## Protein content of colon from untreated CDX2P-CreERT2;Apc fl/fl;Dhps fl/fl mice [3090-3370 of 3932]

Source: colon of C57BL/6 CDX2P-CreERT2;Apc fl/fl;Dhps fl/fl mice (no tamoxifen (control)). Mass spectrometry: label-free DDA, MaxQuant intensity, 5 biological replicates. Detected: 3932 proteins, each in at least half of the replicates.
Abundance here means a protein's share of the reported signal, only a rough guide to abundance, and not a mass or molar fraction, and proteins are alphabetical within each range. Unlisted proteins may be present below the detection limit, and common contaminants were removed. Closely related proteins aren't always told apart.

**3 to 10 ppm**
  Aamdc (Mth938 domain-containing protein) [Q8R0P4]
  Abcb6 (ATP-binding cassette sub-family B member 6) [Q9DC29]
  Abcf3 (ATP-binding cassette sub-family F member 3) [Q8K268]
  Abcg2 (Broad substrate specificity ATP-binding cassette transporter ABCG2) [Q7TMS5]
  Acsl4 (Long-chain-fatty-acid--CoA ligase 4) [Q9QUJ7]
  Acyp2 (Acylphosphatase-2) [P56375]
  Aebp1 (Adipocyte enhancer-binding protein 1) [Q640N1]
  Aldh1a3 (Retinaldehyde dehydrogenase 3) [Q9JHW9]
  Aldh1a7 (Aldehyde dehydrogenase, cytosolic 1) [O35945]
  Alg2 (Alpha-1,3/1,6-mannosyltransferase ALG2) [Q9DBE8]
  Ampd3 (AMP deaminase 3) [O08739]
  Anapc4 (Anaphase-promoting complex subunit 4) [Q91W96]
  Ang4 (Angiogenin-4) [Q3TMQ6]
  Ano1 (Anoctamin-1) [Q8BHY3]
  Ap1m1 (AP-1 complex subunit mu-1) [P35585]
  Ap3s1 (AP-3 complex subunit sigma-1) [Q9DCR2]
  App (Amyloid-beta precursor protein) [P12023]
  Aqp4 (Aquaporin-4) [P55088]
  Aqr (RNA helicase aquarius) [Q8CFQ3]
  Arhgap12 (Rho GTPase-activating protein 12) [Q8C0D4]
  Arhgef7 (Rho guanine nucleotide exchange factor 7) [Q9ES28]
  Arsa (Arylsulfatase A) [P50428]
  Ascc3 (Activating signal cointegrator 1 complex subunit 3) [E9PZJ8]
  Atf1/Creb1 (Cyclic AMP-dependent transcription factor ATF-1) [P81269]
  Babam2 (BRISC and BRCA1-A complex member 2) [Q8K3W0]
  Bag3 (BAG family molecular chaperone regulator 3) [Q9JLV1]
  Banf1 (Barrier-to-autointegration factor) [O54962]
  Basp1 (Brain acid soluble protein 1) [Q91XV3]
  Bcar1 (Breast cancer anti-estrogen resistance protein 1) [Q61140]
  Bccip (BRCA2 and CDKN1A-interacting protein) [Q9CWI3]
  Bin2 (Bridging integrator 2) [D3Z6Q9]
  Bspry (B box and SPRY domain-containing protein) [Q80YW5]
  Ca9 (Carbonic anhydrase 9) [Q8VHB5]
  Cacna2d1 (Voltage-dependent calcium channel subunit alpha-2/delta-1) [O08532]
  Casp2 (Caspase-2) [P29594]
  Cc2d1b (Coiled-coil and C2 domain-containing protein 1B) [Q8BRN9]
  Ccdc51 (Mitochondrial potassium channel) [Q3URS9]
  Ccdc90b (Coiled-coil domain-containing protein 90B, mitochondrial) [Q8C3X2]
  Cd14 (Monocyte differentiation antigen CD14) [P10810]
  Cdc23 (Cell division cycle protein 23 homolog) [Q8BGZ4]
  Cdc73 (Parafibromin) [Q8JZM7]
  Cdk11b (Cyclin-dependent kinase 11B) [P24788]
  Cdkn1b (Cyclin-dependent kinase inhibitor 1B) [P46414]
  Cert1 (Ceramide transfer protein) [Q9EQG9]
  Chid1 (Chitinase domain-containing protein 1) [Q922Q9]
  Cib1 (Calcium and integrin-binding protein 1) [Q9Z0F4]
  Ckmt2 (Creatine kinase S-type, mitochondrial) [Q6P8J7]
  Clip1 (CAP-Gly domain-containing linker protein 1) [Q922J3]
  Cnot2 (CCR4-NOT transcription complex subunit 2) [Q8C5L3]
  Cnot9 (CCR4-NOT transcription complex subunit 9) [Q9JKY0]
  Cnpy4 (Protein canopy homolog 4) [Q8BQ47]
  Commd4 (COMM domain-containing protein 4) [Q9CQ02]
  Cox15 (Heme A synthase COX15) [Q8BJ03]
  Cps1 (Carbamoyl-phosphate synthase [ammonia], mitochondrial) [Q8C196]
  Cpsf7 (Cleavage and polyadenylation specificity factor subunit 7) [Q8BTV2]
  Crot (Peroxisomal carnitine O-octanoyltransferase) [Q9DC50]
  Csnk1g2/Csnk1g3/Csnk1g1 (Casein kinase I isoform gamma-2) [Q8BVP5]
  Cwc22 (Pre-mRNA-splicing factor CWC22 homolog) [Q8C5N3]
  Cyp20a1 (Cytochrome P450 20A1) [Q8BKE6]
  Cyp2d10 (Cytochrome P450 2D10) [P24456]
  Dap (Death-associated protein 1) [Q91XC8]
  Dcakd (Dephospho-CoA kinase domain-containing protein) [Q8BHC4]
  Dctn5 (Dynactin subunit 5) [Q9QZB9]
  Dctn6 (Dynactin subunit 6) [Q9WUB4]
  Ddx18 (ATP-dependent RNA helicase DDX18) [Q8K363]
  Dennd10 (DENN domain-containing protein 10) [Q9D8N2]
  Dhcr24 (Delta(24)-sterol reductase) [Q8VCH6]
  Dhx36 (ATP-dependent DNA/RNA helicase DHX36) [Q8VHK9]
  Dmpk (Myotonin-protein kinase) [P54265]
  Dnajb5 (DnaJ homolog subfamily B member 5) [O89114]
  Dnajc9 (DnaJ homolog subfamily C member 9) [Q91WN1]
  Dop1b (Protein DOP1B) [Q3UHQ6]
  Dpp9 (Dipeptidyl peptidase 9) [Q8BVG4]
  Dym (Dymeclin) [Q8CHY3]
  Dynll2 (Dynein light chain 2, cytoplasmic) [Q9D0M5]
  Ear2/Ear3 (Eosinophil cationic protein 2) [P97425]
  Ebna1bp2 (Probable rRNA-processing protein EBP2) [Q9D903]
  Ece1 (Endothelin-converting enzyme 1) [Q4PZA2]
  Eif4g3 (Eukaryotic translation initiation factor 4 gamma 3) [Q80XI3]
  Elovl1 (Very long chain fatty acid elongase 1) [Q9JLJ5]
  Elovl7 (Very long chain fatty acid elongase 7) [Q9D2Y9]
  Emc3 (ER membrane protein complex subunit 3) [Q99KI3]
  Emg1 (Ribosomal RNA small subunit methyltransferase NEP1) [O35130]
  Endog (Endonuclease G, mitochondrial) [O08600]
  Epb41l4b (Band 4.1-like protein 4B) [Q9JMC8]
  Exoc1 (Exocyst complex component 1) [Q8R3S6]
  Exoc2 (Exocyst complex component 2) [Q9D4H1]
  Fam177a1 (Protein FAM177A1) [Q8BR63]
  Fam3c (Protein FAM3C) [Q91VU0]
  Fam98a (Protein FAM98A) [Q3TJZ6]
  Fbxw11 (F-box/WD repeat-containing protein 11) [Q5SRY7]
  Fkbp10 (Peptidyl-prolyl cis-trans isomerase FKBP10) [Q61576]
  Fkbp11 (Peptidyl-prolyl cis-trans isomerase FKBP11) [Q9D1M7]
  Fkbp15 (FK506-binding protein 15) [Q6P9Q6]
  Fkbp9 (Peptidyl-prolyl cis-trans isomerase FKBP9) [Q9Z247]
  Flad1 (FAD synthase) [Q8R123]
  Fundc2 (FUN14 domain-containing protein 2) [Q9D6K8]
  Galnt1 (Polypeptide N-acetylgalactosaminyltransferase 1) [O08912]
  Gbp5 (Guanylate-binding protein 5) [Q8CFB4]
  Gca (Grancalcin) [Q8VC88]
  Ghitm (Growth hormone-inducible transmembrane protein) [Q91VC9]
  Gna14 (Guanine nucleotide-binding protein subunit alpha-14) [P30677]
  Gnpda1 (Glucosamine-6-phosphate deaminase 1) [O88958]
  Golt1b (Vesicle transport protein GOT1B) [Q9CR60]
  Gopc (Golgi-associated PDZ and coiled-coil motif-containing protein) [Q8BH60]
  Gstm6 (Glutathione S-transferase Mu 6) [O35660]
  Gtf2f1 (General transcription factor IIF subunit 1) [Q3THK3]
  Gtpbp4 (GTP-binding protein 4) [Q99ME9]
  Gucy1b1 (Guanylate cyclase soluble subunit beta-1) [O54865]
  Hccs (Holocytochrome c-type synthase) [P53702]
  Hook1 (Protein Hook homolog 1) [Q8BIL5]
  Hp (Haptoglobin) [Q61646]
  Hpgd (15-hydroxyprostaglandin dehydrogenase [NAD(+)]) [Q8VCC1]
  Hs1bp3 (HCLS1-binding protein 3) [Q3TC93]
  Hsd17b7 (3-keto-steroid reductase/17-beta-hydroxysteroid dehydrogenase 7) [O88736]
  Hsdl1 (Inactive hydroxysteroid dehydrogenase-like protein 1) [Q8BTX9]
  Hspa13 (Heat shock 70 kDa protein 13) [Q8BM72]
  Hypk (Huntingtin-interacting protein K) [Q9CR41]
  Ifi204 (Interferon-activable protein 204) [P0DOV2]
  Il18 (Interleukin-18) [P70380]
  Itgam (Integrin alpha-M) [P05555]
  Itih4 (Inter alpha-trypsin inhibitor, heavy chain 4) [A6X935]
  Jph2 (Junctophilin-2) [Q9ET78]
  Kcnab2 (Voltage-gated potassium channel subunit beta-2) [P62482]
  Kif2a (Kinesin-like protein KIF2A) [P28740]
  Kyat1 (Kynurenine--oxoglutarate transaminase 1) [Q8BTY1]
  Lancl2 (LanC-like protein 2) [Q9JJK2]
  Lars2 (Probable leucine--tRNA ligase, mitochondrial) [Q8VDC0]
  Lig1 (DNA ligase 1) [P37913]
  Lpo (Lactoperoxidase) [Q5SW46]
  Lsm14a (Protein LSM14 homolog A) [Q8K2F8]
  Lyplal1 (Lysophospholipase-like protein 1) [Q3UFF7]
  Lyve1 (Lymphatic vessel endothelial hyaluronic acid receptor 1) [Q8BHC0]
  Lyz1 (Lysozyme C-1) [P17897]
  Lzic (Protein LZIC) [Q8K3C3]
  Map1s (Microtubule-associated protein 1S) [Q8C052]
  Mboat7 (Membrane-bound acylglycerophosphatidylinositol O-acyltransferase MBOAT7) [Q8CHK3]
  Mcat (Malonyl-CoA-acyl carrier protein transacylase, mitochondrial) [Q8R3F5]
  Mff (Mitochondrial fission factor) [Q6PCP5]
  Mgat4a (Alpha-1,3-mannosyl-glycoprotein 4-beta-N-acetylglucosaminyltransferase A) [Q812G0]
  Mia2 (Melanoma inhibitory activity protein 2) [Q91ZV0]
  Minpp1 (Multiple inositol polyphosphate phosphatase 1) [Q9Z2L6]
  Mki67 (Proliferation marker protein Ki-67) [E9PVX6]
  Mrpl23 (Large ribosomal subunit protein uL23m) [O35972]
  Mrpl9 (Large ribosomal subunit protein bL9m) [Q99N94]
  Mrps15 (Small ribosomal subunit protein uS15m) [Q9DC71]
  Mrps18b (Small ribosomal subunit protein mS40) [Q99N84]
  Mrps23 (Small ribosomal subunit protein mS23) [Q8VE22]
  Mrps26 (Small ribosomal subunit protein mS26) [Q80ZS3]
  Mrps28 (Small ribosomal subunit protein bS1m) [Q9CY16]
  Mrps33 (Small ribosomal subunit protein mS33) [Q9D2R8]
  Mrto4 (mRNA turnover protein 4 homolog) [Q9D0I8]
  Msi2 (RNA-binding protein Musashi homolog 2) [Q920Q6]
  Msr1 (Macrophage scavenger receptor types I and II) [P30204]
  Mtch1 (Mitochondrial carrier homolog 1) [Q791T5]
  Mtfr1l (Mitochondrial fission regulator 1-like) [Q9CWE0]
  Myo5a (Unconventional myosin-Va) [Q99104]
  Myzap (Myocardial zonula adherens protein) [Q3UIJ9]
  Nccrp1 (F-box only protein 50) [G3X9C2]
  Ncf2 (Neutrophil cytosol factor 2) [O70145]
  Nck2 (Cytoplasmic protein NCK2) [O55033]
  Nectin2 (Nectin-2) [P32507]
  Nemf (Ribosome quality control complex subunit NEMF) [Q8CCP0]
  Ngb (Neuroglobin) [Q9ER97]
  Nol6 (Nucleolar protein 6) [Q8R5K4]
  Nudt9 (ADP-ribose pyrophosphatase, mitochondrial) [Q8BVU5]
  Nxf1 (Nuclear RNA export factor 1) [Q99JX7]
  Nxpe4 (NXPE family member 4) [Q52KP5]
  Opa3 (Optic atrophy 3 protein homolog) [Q505D7]
  Osbpl9 (Oxysterol-binding protein-related protein 9) [A2A8Z1]
  P4ha1 (Prolyl 4-hydroxylase subunit alpha-1) [Q60715]
  Paip1 (Polyadenylate-binding protein-interacting protein 1) [Q8VE62]
  Pdcd11 (Protein RRP5 homolog) [Q6NS46]
  Pdk1 ([Pyruvate dehydrogenase (acetyl-transferring)] kinase isozyme 1, mitochondrial) [Q8BFP9]
  Pes1 (Pescadillo homolog) [Q9EQ61]
  Pex14 (Peroxisomal membrane protein PEX14) [Q9R0A0]
  Pfdn1 (Prefoldin subunit 1) [Q9CWM4]
  Pi4ka (Phosphatidylinositol 4-kinase alpha) [E9Q3L2]
  Pin4 (Peptidyl-prolyl cis-trans isomerase NIMA-interacting 4) [Q9CWW6]
  Pkn1 (Serine/threonine-protein kinase N1) [P70268]
  Pkp1 (Plakophilin-1) [P97350]
  Plekha2 (Pleckstrin homology domain-containing family A member 2) [Q9ERS5]
  Plscr1 (Phospholipid scramblase 1) [Q9JJ00]
  Pold1 (DNA polymerase delta catalytic subunit) [P52431]
  Polr2a (DNA-directed RNA polymerase II subunit RPB1) [P08775]
  Ppig (Peptidyl-prolyl cis-trans isomerase G) [A2AR02]
  Ppm1h (Protein phosphatase 1H) [Q3UYC0]
  Ppp1r11 (E3 ubiquitin-protein ligase PPP1R11) [Q8K1L5]
  Ppp1r9b (Neurabin-2) [Q6R891]
  Ppp4r2 (Serine/threonine-protein phosphatase 4 regulatory subunit 2) [Q0VGB7]
  Praf2 (PRA1 family protein 2) [Q9JIG8]
  Prkag2 (5'-AMP-activated protein kinase subunit gamma-2) [Q91WG5]
  Prpf38b (Pre-mRNA-splicing factor 38B) [Q80SY5]
  Prpf4 (U4/U6 small nuclear ribonucleoprotein Prp4) [Q9DAW6]
  Prxl2b (Prostamide/prostaglandin F synthase) [Q9DB60]
  Ptk7 (Inactive tyrosine-protein kinase 7) [Q8BKG3]
  Ptpn1 (Tyrosine-protein phosphatase non-receptor type 1) [P35821]
  Ptprk (Receptor-type tyrosine-protein phosphatase kappa) [P35822]
  Pus1 (Pseudouridylate synthase 1 homolog) [Q9WU56]
  Pygl (Glycogen phosphorylase, liver form) [Q9ET01]
  Rab31 (Ras-related protein Rab-31) [Q921E2]
  Rab3a (Ras-related protein Rab-3A) [P63011]
  Rabgap1 (Rab GTPase-activating protein 1) [A2AWA9]
  Rabggta (Geranylgeranyl transferase type-2 subunit alpha) [Q9JHK4]
  Rae1 (mRNA export factor) [Q8C570]
  Rbbp6 (E3 ubiquitin-protein ligase RBBP6) [P97868]
  Rbm12 (RNA-binding protein 12) [Q8R4X3]
  Rbm17 (Splicing factor 45) [Q8JZX4]
  Rbm42 (RNA-binding protein 42) [Q91V81]
  Rdh12 (Retinol dehydrogenase 12) [Q8BYK4]
  Reg3g (Regenerating islet-derived protein 3-gamma) [O09049]
  Retreg3 (Reticulophagy regulator 3) [Q9CQV4]
  Rfc4 (Replication factor C subunit 4) [Q99J62]
  Rhpn2 (Rhophilin-2) [Q8BWR8]
  Rmdn3 (Regulator of microtubule dynamics protein 3) [Q3UJU9]
  Rnase4 (Ribonuclease 4) [Q9JJH1]
  Rnaseh2b (Ribonuclease H2 subunit B) [Q80ZV0]
  Rpa2 (Replication protein A 32 kDa subunit) [Q62193]
  Rraga (Ras-related GTP-binding protein A) [Q80X95]
  Rtn4ip1 (NAD(P)H oxidoreductase RTN4IP1, mitochondrial) [Q924D0]
  Rusf1 (RUS family member 1) [Q91W34]
  Sbp (Prostatic spermine-binding protein) [P15501]
  Scfd2 (Sec1 family domain-containing protein 2) [Q8BTY8]
  Sco1 (Protein SCO1 homolog, mitochondrial) [Q5SUC9]
  Scrn1 (Secernin-1) [Q9CZC8]
  Scyl1 (N-terminal kinase-like protein) [Q9EQC5]
  Sec61g (Protein transport protein Sec61 subunit gamma) [P60060]
  Seh1l (Nucleoporin SEH1) [Q8R2U0]
  Sel1l3 (Protein sel-1 homolog 3) [Q80TS8]
  Selenoo (Protein adenylyltransferase SelO, mitochondrial) [Q9DBC0]
  Serf2 (Small EDRK-rich factor 2) [P84102]
  Setd7 (Histone-lysine N-methyltransferase SETD7) [Q8VHL1]
  Shoc2 (Leucine-rich repeat protein SHOC-2) [O88520]
  Siae (Sialate O-acetylesterase) [P70665]
  Sirt5 (NAD-dependent protein deacylase sirtuin-5, mitochondrial) [Q8K2C6]
  Slc25a22 (Mitochondrial glutamate carrier 1) [Q9D6M3]
  Slc35d1 (Nucleotide sugar transporter SLC35D1) [A2AKQ0]
  Slc39a11 (Zinc transporter ZIP11) [Q8BWY7]
  Slc8a1 (Sodium/calcium exchanger 1) [P70414]
  Slco2a1 (Solute carrier organic anion transporter family member 2A1) [Q9EPT5]
  Smc2 (Structural maintenance of chromosomes protein 2) [Q8CG48]
  Smpd3 (Sphingomyelin phosphodiesterase 3) [Q9JJY3]
  Spg7 (Mitochondrial inner membrane m-AAA protease component paraplegin) [Q3ULF4]
  Spryd4 (SPRY domain-containing protein 4) [Q91WK1]
  Spryd7 (SPRY domain-containing protein 7) [Q3TFQ1]
  Stam (Signal transducing adapter molecule 1) [P70297]
  Stard5 (StAR-related lipid transfer protein 5) [Q9EPQ7]
  Stat5a/Stat5b (Signal transducer and activator of transcription 5A) [P42230]
  Stat6 (Signal transducer and transcription activator 6) [P52633]
  Stk25 (Serine/threonine-protein kinase 25) [Q9Z2W1]
  Stk38l (Serine/threonine-protein kinase 38-like) [Q7TSE6]
  Suox (Sulfite oxidase, mitochondrial) [Q8R086]
  Syn2 (Synapsin-2) [Q64332]
  Thbs1 (Thrombospondin-1) [P35441]
  Tigar (Fructose-2,6-bisphosphatase TIGAR) [Q8BZA9]
  Timm23 (Mitochondrial import inner membrane translocase subunit Tim23) [Q9WTQ8]
  Tnfaip8l2 (Tumor necrosis factor alpha-induced protein 8-like protein 2) [Q9D8Y7]
  Trappc11 (Trafficking protein particle complex subunit 11) [B2RXC1]
  Trim2 (Tripartite motif-containing protein 2) [Q9ESN6]
  Trim56 (E3 ubiquitin-protein ligase TRIM56) [Q80VI1]
  Trip12 (E3 ubiquitin-protein ligase TRIP12) [G5E870]
  Tubgcp2 (Gamma-tubulin complex component 2) [Q921G8]
  Tyms (Thymidylate synthase) [P07607]
  Ube2g1 (Ubiquitin-conjugating enzyme E2 G1) [P62254]
  Ubl4a (Ubiquitin-like protein 4A) [P21126]
  Uckl1 (Uridine-cytidine kinase-like 1) [Q91YL3]
  Ufd1 (Ubiquitin recognition factor in ER-associated degradation protein 1) [P70362]
  Unc93b1 (Protein unc-93 homolog B1) [Q8VCW4]
  Urah (5-hydroxyisourate hydrolase) [Q9CRB3]
  Vamp7 (Vesicle-associated membrane protein 7) [P70280]
  Vav1 (Proto-oncogene vav) [P27870]
  Vmp1 (Vacuole membrane protein 1) [Q99KU0]
  Wapl (Wings apart-like protein homolog) [Q65Z40]
  Xab2 (Pre-mRNA-splicing factor SYF1) [Q9DCD2]
  Yars2 (Tyrosine--tRNA ligase, mitochondrial) [Q8BYL4]
  Yif1a (Protein YIF1A) [Q91XB7]
  Zbtb7a (Zinc finger and BTB domain-containing protein 7A) [O88939]
  Zcchc8 (Zinc finger CCHC domain-containing protein 8) [Q9CYA6]
  Znfx1 (NFX1-type zinc finger-containing protein 1) [Q8R151]
  Zng1 (Zinc-regulated GTPase metalloprotein activator 1) [Q8VEH6]
  Zzef1 (Zinc finger ZZ-type and EF-hand domain-containing protein 1) [Q5SSH7]